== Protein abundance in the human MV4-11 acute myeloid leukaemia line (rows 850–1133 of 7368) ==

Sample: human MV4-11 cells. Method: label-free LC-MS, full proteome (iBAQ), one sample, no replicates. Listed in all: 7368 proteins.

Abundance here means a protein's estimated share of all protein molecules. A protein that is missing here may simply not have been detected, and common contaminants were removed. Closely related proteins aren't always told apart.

850. EIF1 [P41567]	0.021%
851. RAE1 [P78406]	0.021%
852. AP2M1 [Q96CW1]	0.021%
853. CNBP [P62633]	0.021%
854. CLPP [Q16740]	0.021%
855. HYOU1 [Q9Y4L1]	0.021%
856. SF3A3 [Q12874]	0.021%
857. PGM2 [Q96G03]	0.021%
858. SNRPG/SNRPGP15 [P62308]	0.021%
859. PDCD10 [Q9BUL8]	0.021%
860. DDX3X [O00571]	0.021%
861. PFKL [P17858]	0.021%
862. TRAM1 [Q15629]	0.021%
863. AP1M1 [Q9BXS5]	0.021%
864. ERMP1 [Q7Z2K6]	0.021%
865. MCM2 [P49736]	0.021%
866. ACSL4 [O60488]	0.021%
867. NSF [P46459]	0.021%
868. HDGF [P51858]	0.021%
869. CD44 [P16070]	0.02%
870. CPSF7 [Q8N684]	0.02%
871. SSRP1 [Q08945]	0.02%
872. COX7A2 [P14406]	0.02%
873. EMD [P50402]	0.02%
874. SORD [Q00796]	0.02%
875. CSNK2B [P67870]	0.02%
876. PCNP [Q8WW12]	0.02%
877. RIDA [P52758]	0.02%
878. SNX1 [Q13596]	0.02%
879. LRRC47 [Q8N1G4]	0.02%
880. MRPL53 [Q96EL3]	0.02%
881. TXNL1 [O43396]	0.02%
882. TIMM50 [Q3ZCQ8]	0.02%
883. ATF3 [P18847]	0.02%
884. ETF1 [P62495]	0.02%
885. RALA [P11233]	0.02%
886. TTC1 [Q99614]	0.02%
887. DCTN2 [Q13561]	0.02%
888. GSR [P00390]	0.02%
889. CIRBP [Q14011]	0.02%
890. PPP3CA [Q08209]	0.02%
891. MRPS23 [J3QLR8]	0.02%
892. IQGAP1 [P46940]	0.02%
893. PPA2 [Q9H2U2]	0.02%
894. DLAT [P10515]	0.02%
895. SRI [P30626]	0.02%
896. SATB1 [Q01826]	0.02%
897. DYNLL1 [P63167]	0.02%
898. UBXN1 [Q04323]	0.02%
899. PRRC1 [Q96M27]	0.02%
900. GPS1 [Q13098]	0.02%
901. ELOC [Q15369]	0.02%
902. PLD3 [Q8IV08]	0.02%
903. TBL1XR1 [Q9BZK7]	0.02%
904. LANCL1 [O43813]	0.02%
905. MTCH2 [Q9Y6C9]	0.02%
906. IST1 [P53990]	0.02%
907. SUGT1 [Q9Y2Z0]	0.02%
908. ELOB [Q15370]	0.02%
909. NDUFA12 [Q9UI09]	0.02%
910. PPIH [O43447]	0.019%
911. PSMD1 [Q99460]	0.019%
912. ARHGAP4 [P98171]	0.019%
913. LYAR [Q9NX58]	0.019%
914. EIF2A [Q9BY44]	0.019%
915. THOP1 [P52888]	0.019%
916. SUCLG2 [Q96I99]	0.019%
917. BIN2 [Q9UBW5]	0.019%
918. COPS6 [Q7L5N1]	0.019%
919. ISY1 [Q9ULR0]	0.019%
920. SUCLA2 [Q9P2R7]	0.019%
921. UQCRB [P14927]	0.019%
922. VBP1 [P61758]	0.019%
923. ANXA4 [P09525]	0.019%
924. TNPO1 [Q92973]	0.019%
925. RANGAP1 [P46060]	0.019%
926. FMC1 [Q96HJ9]	0.019%
927. SLC16A3 [O15427]	0.019%
928. MESD [Q14696]	0.019%
929. HADH [Q16836]	0.019%
930. DLST [P36957]	0.019%
931. FKBP5 [Q13451]	0.019%
932. DDX46 [Q7L014]	0.019%
933. NDUFB1 [O75438]	0.019%
934. NUCB2 [P80303]	0.019%
935. ABHD14B [Q96IU4]	0.019%
936. SF3B2 [Q13435]	0.018%
937. CD68 [P34810]	0.018%
938. PSMC3 [P17980]	0.018%
939. RNASEH2A [O75792]	0.018%
940. PSMD6 [Q15008]	0.018%
941. ARHGAP45 [Q92619]	0.018%
942. XRCC1 [P18887]	0.018%
943. UBAP2L [Q14157]	0.018%
944. HLA-A [P04439]	0.018%
945. ALDH1L2 [Q3SY69]	0.018%
946. XPO1 [O14980]	0.018%
947. TPR [P12270]	0.018%
948. HP1BP3 [Q5SSJ5]	0.018%
949. VAMP5 [O95183]	0.018%
950. SERPINB1 [P30740]	0.018%
951. NDUFB7 [P17568]	0.018%
952. MYO1F [O00160]	0.018%
953. H1-3 [P16402]	0.018%
954. PSMD7 [P51665]	0.018%
955. RBBP4 [Q09028]	0.018%
956. GGCT [O75223]	0.018%
957. SMARCC2 [Q8TAQ2]	0.018%
958. CNPY2 [F8VXJ7]	0.018%
959. MRPL17 [Q9NRX2]	0.018%
960. PYCR3 [Q53H96]	0.018%
961. MTA2 [O94776]	0.018%
962. ADSS2 [P30520]	0.018%
963. COPB1 [P53618]	0.018%
964. SARS1 [P49591]	0.018%
965. RAP2C [Q9Y3L5]	0.018%
966. MRPL16 [Q9NX20]	0.018%
967. RBM3 [P98179]	0.018%
968. DNAJC8 [O75937]	0.018%
969. PSMG1 [O95456]	0.018%
970. NCLN [Q969V3]	0.018%
971. CHID1 [Q9BWS9]	0.018%
972. TXNRD1 [Q16881]	0.018%
973. TFAM [Q00059]	0.018%
974. WBP2 [Q969T9]	0.018%
975. DNM2 [P50570]	0.018%
976. CSK [P41240]	0.018%
977. IPO7 [O95373]	0.017%
978. PLPBP [O94903]	0.017%
979. RAB27A [P51159]	0.017%
980. EIF4G1 [Q04637]	0.017%
981. RHOG [P84095]	0.017%
982. UBE2K [P61086]	0.017%
983. RNASE2 [P10153]	0.017%
984. PYCR2 [Q96C36]	0.017%
985. SURF4 [O15260]	0.017%
986. PPP5C [P53041]	0.017%
987. DNAJC7 [Q99615]	0.017%
988. MAGT1 [Q9H0U3]	0.017%
989. POLE3 [Q9NRF9]	0.017%
990. NSFL1C [Q9UNZ2]	0.017%
991. ATP6V1A [P38606]	0.017%
992. PSMC5 [P62195]	0.017%
993. IGF2BP1 [Q9NZI8]	0.017%
994. PSMB10 [P40306]	0.017%
995. TM9SF3 [Q9HD45]	0.017%
996. CCDC124 [Q96CT7]	0.017%
997. NOP2 [P46087]	0.017%
998. USO1 [O60763]	0.017%
999. DNPEP [Q9ULA0]	0.017%
1000. AIP [O00170]	0.017%
1001. ABRAXAS2 [Q15018]	0.017%
1002. NPEPPS [P55786]	0.017%
1003. COPS2 [P61201]	0.017%
1004. LAMP2 [P13473]	0.017%
1005. MRPL38 [Q96DV4]	0.017%
1006. PACSIN2 [Q9UNF0]	0.017%
1007. SEC11A [P67812]	0.017%
1008. ADPGK [Q9BRR6]	0.017%
1009. SMC3 [Q9UQE7]	0.017%
1010. DNAJC19 [Q96DA6]	0.017%
1011. LCK [P06239]	0.017%
1012. GOT1 [P17174]	0.017%
1013. APMAP [Q9HDC9]	0.017%
1014. KRAS [P01116]	0.017%
1015. USP5 [P45974]	0.017%
1016. GFUS [Q13630]	0.017%
1017. SNRPA [P09012]	0.017%
1018. CTPS1 [P17812]	0.017%
1019. PNPT1 [Q8TCS8]	0.017%
1020. AGPS [O00116]	0.017%
1021. TSNAX [Q99598]	0.017%
1022. PPP2R2A [P63151]	0.017%
1023. TRIM25 [Q14258]	0.017%
1024. BZW1 [Q7L1Q6]	0.017%
1025. DCK [P27707]	0.017%
1026. H1-10 [Q92522]	0.017%
1027. BAX [Q07812]	0.017%
1028. ADRM1 [Q16186]	0.017%
1029. CHORDC1 [Q9UHD1]	0.017%
1030. PMVK [Q15126]	0.017%
1031. LSM2 [Q9Y333]	0.017%
1032. CSRP1 [P21291]	0.016%
1033. DSTN [P60981]	0.016%
1034. EHD1 [Q9H4M9]	0.016%
1035. C8orf33 [Q9H7E9]	0.016%
1036. CORO1B [Q9BR76]	0.016%
1037. SCAMP4 [Q969E2]	0.016%
1038. LYRM4 [Q9HD34]	0.016%
1039. PGP [A6NDG6]	0.016%
1040. SEPTIN6 [Q14141]	0.016%
1041. GNPDA1 [P46926]	0.016%
1042. ARHGAP1 [Q07960]	0.016%
1043. NAA15 [Q9BXJ9]	0.016%
1044. RBM12 [Q9NTZ6]	0.016%
1045. PRDX4 [Q13162]	0.016%
1046. TTLL12 [Q14166]	0.016%
1047. PAFAH1B1 [P43034]	0.016%
1048. CHCHD1 [Q96BP2]	0.016%
1049. ELF1 [P32519]	0.016%
1050. SAR1A [Q9NR31]	0.016%
1051. GRHPR [Q9UBQ7]	0.016%
1052. HIBADH [P31937]	0.016%
1053. PFAS [O15067]	0.016%
1054. PITPNB [P48739]	0.016%
1055. PSMD8 [P48556]	0.016%
1056. STX7 [O15400]	0.016%
1057. KCNAB2 [Q13303]	0.016%
1058. SNX5 [Q9Y5X3]	0.016%
1059. MRPL45 [Q9BRJ2]	0.016%
1060. UCHL3 [P15374]	0.016%
1061. RECQL [P46063]	0.016%
1062. CSDE1 [O75534]	0.016%
1063. CLTA [P09496]	0.016%
1064. DDX18 [Q9NVP1]	0.015%
1065. NUP62 [P37198]	0.015%
1066. IRF2BP2 [Q7Z5L9]	0.015%
1067. DUSP3 [P51452]	0.015%
1068. HGH1 [Q9BTY7]	0.015%
1069. THYN1 [Q9P016]	0.015%
1070. BCLAF1 [Q9NYF8]	0.015%
1071. HM13 [Q8TCT9]	0.015%
1072. TMBIM6 [F8VR05]	0.015%
1073. TFG [Q92734]	0.015%
1074. C8orf82 [Q6P1X6]	0.015%
1075. CDK6 [Q00534]	0.015%
1076. STOM [P27105]	0.015%
1077. CORO1C [Q9ULV4]	0.015%
1078. COPG1 [Q9Y678]	0.015%
1079. GSS [P48637]	0.015%
1080. EWSR1 [Q01844]	0.015%
1081. SEC61G [P60059]	0.015%
1082. HARS1 [P12081]	0.015%
1083. XPO7 [Q9UIA9]	0.015%
1084. PPP1R8 [Q12972]	0.015%
1085. NDUFV2 [P19404]	0.015%
1086. AIMP2 [Q13155]	0.015%
1087. SF3B6 [Q9Y3B4]	0.015%
1088. TBL2 [Q9Y4P3]	0.015%
1089. DDX42 [Q86XP3]	0.015%
1090. CAD [P27708]	0.015%
1091. VCL [P18206]	0.015%
1092. YIPF5 [Q969M3]	0.015%
1093. ARPC5L [Q9BPX5]	0.015%
1094. SSR3 [Q9UNL2]	0.015%
1095. NDUFA11 [Q86Y39]	0.015%
1096. TPT1 [P13693]	0.015%
1097. PMPCB [O75439]	0.015%
1098. AKR1B1 [P15121]	0.015%
1099. POLR2E [P19388]	0.015%
1100. BCAT2 [O15382]	0.015%
1101. PTPN11 [Q06124]	0.015%
1102. EIF5 [P55010]	0.015%
1103. NDUFV1 [P49821]	0.015%
1104. STXBP2 [Q15833]	0.015%
1105. ABCF1 [Q8NE71]	0.015%
1106. FUBP3 [Q96I24]	0.015%
1107. MRPL57 [Q9BQC6]	0.015%
1108. RFC4 [P35249]	0.015%
1109. ARHGEF2 [Q92974]	0.015%
1110. TMEM256 [Q8N2U0]	0.015%
1111. FRG1 [Q14331]	0.015%
1112. HSD17B4 [P51659]	0.015%
1113. SRP54 [P61011]	0.015%
1114. DCPS [Q96C86]	0.015%
1115. GALM [Q96C23]	0.015%
1116. DDX19A [Q9NUU7]	0.015%
1117. PPP2CA [P67775]	0.015%
1118. ADD1 [P35611]	0.015%
1119. ATP2A2 [P16615]	0.015%
1120. GNS [P15586]	0.015%
1121. ZRANB2 [O95218]	0.015%
1122. CTSC [P53634]	0.015%
1123. DRG1 [Q9Y295]	0.015%
1124. NOLC1 [Q14978]	0.014%
1125. FAH [P16930]	0.014%
1126. RNASET2 [O00584]	0.014%
1127. COPS5 [Q92905]	0.014%
1128. MRPS18A [Q9NVS2]	0.014%
1129. GCDH [Q92947]	0.014%
1130. SACM1L [Q9NTJ5]	0.014%
1131. CORO7 [P57737]	0.014%
1132. LSM12 [Q3MHD2]	0.014%
1133. ARMC1 [Q9NVT9]	0.014%